## Homo sapiens Spermatogenesis-associated serine-rich protein 2 (SPATS2) (entries 1 to 208 of 416)

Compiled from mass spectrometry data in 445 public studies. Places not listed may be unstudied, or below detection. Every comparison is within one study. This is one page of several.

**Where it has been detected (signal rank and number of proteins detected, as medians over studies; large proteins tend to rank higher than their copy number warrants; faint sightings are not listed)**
* NT2-D1 cells; rank 610 of 4800 (1 study)
* endothelial colony forming cells; rank 960 of 8300 (1 study)
* NCI-H929 cells; rank 1000 of 8500 (1 study)
* A549 cells (Homo sapiens with Simian adenovirus Y25 with Severe acute respiratory syndrome coronavirus 2); rank 1200 of 6400 (1 study)
* SCaBER cells; rank 1200 of 5400 (1 study)
* urothelial cells (Homo sapiens with BK polyomavirus); rank 1500 of 7500 (1 study)
* urothelial cells; rank 1600 of 7500 (1 study)
* D283 Med cells; rank 1800 of 9600 (1 study)
* MRC-5 cells (Homo sapiens with Simian adenovirus Y25 with Severe acute respiratory syndrome coronavirus 2); rank 1400 of 5900 (1 study)
* peripheral blood leukemia cells; rank 1500 of 5600 (1 study)
* DKFZ-BT40 cells; rank 1500 of 5600 (1 study)
* SW1990 cells; rank 1700 of 7000 (1 study)
* TIG-3 cells; rank 1800 of 6700 (1 study)
* K029A cells; rank 1800 of 6600 (1 study)
* 1321N1 cells; rank 2300 of 11000 (1 study)
* ovarian clear cell carcinoma cells; rank 1800 of 6100 (1 study)
* DKFZ-BT66 cells; rank 1700 of 5700 (1 study)
* bone marrow plasma cells; rank 1600 of 4900 (2 studies, 1300 to 1900)
* MM.1S cells; rank 1800 of 6100 (6 studies, 1100 to 2500)
* renal proximal tubular epithelial cells (Homo sapiens with BK polyomavirus); rank 2000 of 7500 (1 study)
* A549-hACE2 cells (Homo sapiens with Severe acute respiratory syndrome coronavirus 2); rank 1900 of 6700 (1 study)
* A549-hACE2 cells; rank 2000 of 6700 (1 study)
* MD55A3 cells; rank 2100 of 7700 (1 study)
* JJN-3 cells; rank 2200 of 8400 (1 study)
* renal proximal tubular epithelial cells; rank 2100 of 7500 (1 study)
* EA.hy926 cells; rank 2200 of 7900 (2 studies, 2100 to 2300)
* cultured breast cell line; rank 2100 of 6900 (1 study)
* Huh-7 Lunet cells; rank 1300 of 2700 (1 study)
* hTERT RPE-1 cells; rank 2200 of 7100 (3 studies, 1800 to 2300)
* OKF6/TERT1 cells; rank 1700 of 4100 (1 study)
* Patu-T cells; rank 1400 of 2800 (1 study)
* fibroblasts (Homo sapiens with Murine respirovirus); rank 2200 of 7300 (1 study)
* BT40 cells; rank 1800 of 4600 (1 study)
* KMS-34 cells; rank 1800 of 4700 (1 study)
* skin fibroblasts; rank 2200 of 6500 (2 studies, 2100 to 2200)
* fibroblasts (Homo sapiens with Human betaherpesvirus 5); rank 2200 of 6900 (1 study)
* ERα-CALUX cells; rank 1800 of 4700 (1 study)
* SK-MEL-28 cells; rank 2900 of 11000 (1 study)
* A549 cells (Homo sapiens with Severe acute respiratory syndrome coronavirus 2); rank 2200 of 6000 (2 studies, 1800 to 2500)
* H1688 cells; rank 1300 of 2200 (1 study)
* OV231 cells; rank 2400 of 7200 (1 study)
* HCT116 cells; rank 2100 of 5800 (25 studies, middle half 1800 to 2500)
* MRC-5 cells; rank 1900 of 4700 (2 studies, 1600 to 2300)
* Ishikawa cells; rank 2300 of 6800 (1 study)
* ARPE-19 cells; rank 2600 of 8300 (1 study)
* hCMEC/D3 cells; rank 2100 of 5500 (2 studies, 2100 to 2200)
* SK-OV-3 cells; rank 1800 of 3900 (3 studies, 1000 to 3100)
* RPE1 cells; rank 2000 of 4600 (3 studies, 1900 to 2800)
* LS180 cells; rank 3100 of 11000 (1 study)
* AC16 cells (Homo sapiens with Severe acute respiratory syndrome coronavirus 2); rank 2000 of 4400 (1 study)
* Caki-2 cells; rank 1700 of 3300 (1 study)
* HFFF-TERT fibroblasts (Homo sapiens with human cytomegalovirus); rank 2300 of 5800 (1 study)
* mesenchymal stem cells; rank 2600 of 6900 (2 studies, 1700 to 3400)
* A549 cells (Homo sapiens with Influenza A virus); rank 2900 of 8600 (3 studies, 2300 to 3300)
* MO3.13 cells; rank 1400 of 2000 (1 study)
* kidney tubular epithelial cells; rank 3000 of 9200 (1 study)
* HFFF2 cells (Homo sapiens with Human betaherpesvirus 5); rank 2600 of 6800 (1 study)
* Huh7 cells (Homo sapiens with SARS coronavirus); rank 2500 of 6500 (1 study)
* RKO cells; rank 2500 of 6500 (6 studies, 2000 to 4000)
* embryoid bodies; rank 3100 of 9500 (1 study)
* HLE-B3 cells; rank 2100 of 4600 (1 study)
* Huh7 cells (Homo sapiens with Severe acute respiratory syndrome coronavirus 2); rank 2800 of 7600 (1 study)
* A-498 cells; rank 2700 of 7400 (1 study)
* dermal microvascular endothelial cells; rank 2600 of 6500 (1 study)
* NCI-H2030 cells; rank 2400 of 5600 (2 studies, 2100 to 2800)
* colon cancer cells; rank 2600 of 6100 (1 study)
* HMC3 cells; rank 2900 of 8100 (2 studies, 2900 to 3000)
* neuroblastoma cells; rank 2000 of 3800 (1 study)
* HFFF-TERT fibroblasts (Homo sapiens with Human betaherpesvirus 5); rank 2800 of 7000 (2 studies, 1900 to 3600)
* bronchial epithelial cells; rank 2400 of 5500 (1 study)
* SK-N-SH cells (Homo sapiens with Severe acute respiratory syndrome coronavirus 2); rank 2300 of 4600 (1 study)
* bronchial epithelial cells (Homo sapiens with Severe acute respiratory syndrome coronavirus 2); rank 2400 of 5400 (1 study)
* A2780 cells; rank 2900 of 7600 (2 studies, 2600 to 3200)
* A549-ACE2 cells; rank 2600 of 6000 (2 studies, 1400 to 3900)
* KBM-7 cells; rank 3000 of 7500 (1 study)
* BxPC-3 cells; rank 2000 of 3400 (2 studies)
* SCC13 cells; rank 2300 of 4400 (1 study)
* KGN cells; rank 2300 of 4600 (2 studies, 1900 to 2700)
* SKOV3-IP1 cells; rank 2700 of 6300 (1 study)
* HT-1080 cells; rank 2800 of 6600 (4 studies, 1600 to 3500)
* OCI-Ly1 cells; rank 3100 of 7900 (1 study)
* A549-ACE2 cells (Homo sapiens with Severe acute respiratory syndrome coronavirus 2); rank 2700 of 6000 (2 studies, 1400 to 4000)
* HCCLM3 cells; rank 2700 of 5800 (1 study)
* bone marrow mesenchymal stem cells; rank 2900 of 7100 (1 study)
* MDA-MB-231 cells; rank 2800 of 6400 (7 studies, 2000 to 6300)
* T-REx-293 cells; rank 3400 of 8900 (1 study)
* astrocytes (Homo sapiens with Human immunodeficiency virus 1 with Severe acute respiratory syndrome coronavirus 2); rank 2700 of 5600 (1 study)
* adipose-derived stem cells; rank 2000 of 3100 (1 study)
* A549 cells; rank 3000 of 7100 (20 studies, middle half 2400 to 3500)
* OV81.2 cells; rank 3000 of 7200 (1 study)
* A549 cells (Homo sapiens with Human adenovirus C serotype 5); rank 2700 of 5600 (1 study)
* pancreatic cancer cells; rank 3000 of 7000 (2 studies, 2700 to 3400)
* fibroblasts; rank 3100 of 7300 (3 studies, 2300 to 3800)
* bronchial epithelial cells (Homo sapiens with Severe acute respiratory syndrome-related coronavirus); rank 2700 of 5400 (1 study)
* Ewing sarcoma cells; rank 3100 of 7300 (1 study)
* LM3 cells; rank 2600 of 5300 (1 study)
* cholangiocytes; rank 3100 of 7500 (1 study)
* ECRF24 cells; rank 2100 of 3300 (1 study)
* PC-3 cells; rank 3200 of 7200 (6 studies, 2600 to 3800)
* iPSC-derived midbrain progenitor cells; rank 3100 of 6700 (1 study)
* cancer cell lines; rank 3100 of 6900 (2 studies, 1900 to 4300)
* astrocytes (Homo sapiens with Severe acute respiratory syndrome coronavirus 2); rank 2800 of 5600 (1 study)
* Huh7 cells; rank 3300 of 7600 (7 studies, 2400 to 4000)
* fibroblasts (Homo sapiens with human cytomegalovirus); rank 3100 of 6600 (1 study)
* induced hepatocytes; rank 2900 of 5900 (1 study)
* PEO1 cells; rank 3000 of 6300 (1 study)
* PNT1A cells; rank 2800 of 5300 (1 study)
* HBEC3-KT cells; rank 2600 of 4600 (1 study)
* C-28/I2 cells; rank 2400 of 3800 (1 study)
* HFFF2 cells; rank 3100 of 6700 (1 study)
* astrocytes; rank 2900 of 5600 (1 study)
* MEL202 R625G-DEG cells; rank 3400 of 7900 (1 study)
* Calu-3 cells; rank 3300 of 7400 (1 study)
* 293T cells; rank 3400 of 7600 (1 study)
* cultured cancer cells; rank 3600 of 8300 (1 study)
* 293T cells (Homo sapiens with Severe acute respiratory syndrome coronavirus 2); rank 3400 of 7600 (1 study)
* SK-MEL-147 cells; rank 3500 of 8000 (1 study)
* tumor; rank 3100 of 6200 (1 study)
* ES-2 cells; rank 2700 of 4800 (1 study)
* T24 cells; rank 3500 of 7700 (2 studies, 2600 to 4300)
* osteosarcoma cells; rank 3300 of 7100 (1 study)
* A375 cells; rank 3400 of 7400 (6 studies, 2100 to 4900)
* iPSC-derived cardiomyocytes; rank 4200 of 11000 (1 study)
* PANC-1 cells; rank 3400 of 7200 (4 studies, 3000 to 3900)
* Caco-2 cells; rank 3300 of 6800 (3 studies, 2900 to 3500)
* BT-549 cells; rank 3400 of 7200 (2 studies)
* MCF10A cells; rank 3700 of 8400 (2 studies, 2000 to 5300)
* MIA PaCa-2 cells; rank 3300 of 7000 (3 studies, 3000 to 5600)
* NALM-6 cells; rank 3600 of 8100 (1 study)
* U-87 MG cells; rank 3600 of 7900 (2 studies, 3200 to 4000)
* MCF-7 cells; rank 3400 of 7300 (12 studies, middle half 3200 to 4200)
* lung microvascular endothelial cells; rank 2700 of 4600 (1 study)
* neural stem cells; rank 3700 of 8400 (2 studies, 2800 to 4600)
* endothelial cells; rank 2700 of 4300 (1 study)
* liver sinusoidal endothelial cells; rank 3300 of 6800 (1 study)
* giant cell tumor of bone cells; rank 3400 of 7000 (1 study)
* soleus muscle; rank 3100 of 5800 (1 study)
* MDA-MB-468 cells; rank 4300 of 11000 (1 study)
* HUVEC-CS cells; rank 3200 of 5900 (1 study)
* embryonic stem cells; rank 3900 of 9000 (3 studies, 3600 to 4300)
* iPSC-derived endothelial cells; rank 3400 of 6700 (1 study)
* brain microvascular endothelial cells; rank 3000 of 5300 (3 studies, 2400 to 3200)
* hepatic stellate cells; rank 3300 of 6400 (1 study)
* iPSC-derived dopaminergic neurons; rank 3900 of 8800 (1 study)
* mesangial cells; rank 3500 of 6800 (1 study)
* 143B cells; rank 2800 of 4500 (1 study)
* T-ALL cells; rank 3600 of 7500 (1 study)
* foreskin fibroblasts; rank 4000 of 9000 (1 study)
* HPAC cells; rank 3300 of 6100 (1 study)
* Huh7 cells (Homo sapiens with MERS coronavirus); rank 3500 of 6900 (1 study)
* SK-N-BE(2) cells (Homo sapiens with Human alphaherpesvirus 3); rank 3200 of 5600 (1 study)
* T47D cells; rank 3400 of 6400 (2 studies, 2700 to 4100)
* Caco-2 cells (Homo sapiens with Severe acute respiratory syndrome coronavirus 2); rank 3000 of 5100 (4 studies, 2200 to 3700)
* Ewing sarcoma xenograft tumors (Homo sapiens with Mus musculus); rank 3200 of 5600 (1 study)
* KYSE-270 cells; rank 3900 of 8300 (1 study)
* U2OS cells; rank 3700 of 7400 (9 studies, middle half 3100 to 4100)
* NB1 cells; rank 3900 of 8300 (2 studies, 2700 to 5100)
* VCaP cells; rank 3600 of 7100 (1 study)
* MCF7 and T47D cells; rank 3700 of 7400 (1 study)
* iPSC-derived neuronal cells; rank 3700 of 7600 (1 study)
* pericytes (Homo sapiens with Severe acute respiratory syndrome coronavirus 2); rank 3500 of 6500 (1 study)
* coronary artery endothelial cells; rank 2700 of 3900 (2 studies, 2100 to 3300)
* LPS141 cells; rank 3500 of 6600 (1 study)
* DAOY cells; rank 3600 of 7000 (1 study)
* AC16 cells; rank 3500 of 6500 (2 studies, 3200 to 3700)
* SK-N-BE(2)-C cells; rank 3000 of 4700 (1 study)
* SNU-423 cells; rank 3500 of 6600 (1 study)
* granulosa cells; rank 3000 of 4600 (1 study)
* HaCaT cells; rank 4000 of 8400 (3 studies, 3700 to 5400)
* valve interstitial cells; rank 3800 of 7600 (1 study)
* HUVEC; rank 3600 of 6500 (5 studies, 1700 to 5100)
* 22Rv1 cells; rank 3300 of 5500 (4 studies, 3100 to 3400)
* OPM-2 cells; rank 4000 of 8100 (1 study)
* pericytes (Homo sapiens with Human immunodeficiency virus 1 with Severe acute respiratory syndrome coronavirus 2); rank 3600 of 6500 (1 study)
* A549 cells (Homo sapiens with Influenza B virus); rank 3200 of 5300 (1 study)
* N/TERT-1 keratinocytes; rank 3700 of 6900 (1 study)
* NCI-H292 cells; rank 3400 of 6000 (1 study)
* RPMI-8226 cells; rank 3500 of 6200 (2 studies, 2500 to 4500)
* keratinocytes; rank 3000 of 4600 (2 studies, 2800 to 3200)
* pericytes; rank 3600 of 6500 (1 study)
* RCC4 cells; rank 3500 of 6300 (1 study)
* A431 cells; rank 4000 of 7900 (1 study)
* H1299 cells; rank 3900 of 7500 (2 studies, 3400 to 4300)
* GAMG cells; rank 3800 of 7400 (1 study)
* BJ-5ta cells; rank 3600 of 6400 (1 study)
* Hep3B2.1-7 cells; rank 3700 of 6600 (1 study)
* HAP1 cells; rank 3900 of 7600 (5 studies, 3400 to 4700)
* PSN1 cells; rank 4300 of 8900 (1 study)
* SW620 cells; rank 3700 of 6800 (3 studies, 3200 to 3900)
* SW480 cells; rank 3800 of 6900 (7 studies, 2800 to 5100)
* MFM223 and MDA-MB-231 cells; rank 3800 of 6900 (1 study)
* SK-N-BE(2) cells; rank 3700 of 6600 (2 studies, 3200 to 4100)
* iPSC-derived neurons; rank 3800 of 6900 (5 studies, 2500 to 5100)
* Flp-In 293 cells; rank 4000 of 7700 (1 study)
* LS174T cells; rank 3500 of 6000 (1 study)
* HEK293T cells; rank 3900 of 7100 (20 studies, middle half 3200 to 4900)
* TT cells; rank 4100 of 8100 (1 study)
* Ramos cells; rank 3700 of 6700 (2 studies, 3200 to 4300)
* induced pluripotent stem cells; rank 4000 of 7800 (7 studies, 2300 to 5300)
* aortic endothelial cells; rank 4200 of 8600 (1 study)
* BE(2)-C cells; rank 4000 of 7400 (1 study)
* HK-2 cells (Homo sapiens with Severe acute respiratory syndrome coronavirus 2); rank 3000 of 4300 (1 study)
* Calu-3 cells (Homo sapiens with Severe acute respiratory syndrome coronavirus 2); rank 4000 of 7400 (2 studies, 3300 to 4600)
* BT-20 cells; rank 4200 of 8100 (1 study)
* N/TERT keratinocytes; rank 3200 of 4700 (1 study)
* induced neurons; rank 4100 of 7600 (3 studies, 3400 to 4500)
* SaOS-2 cells; rank 3900 of 7000 (1 study)
* AMO-1 cells; rank 3400 of 5300 (1 study)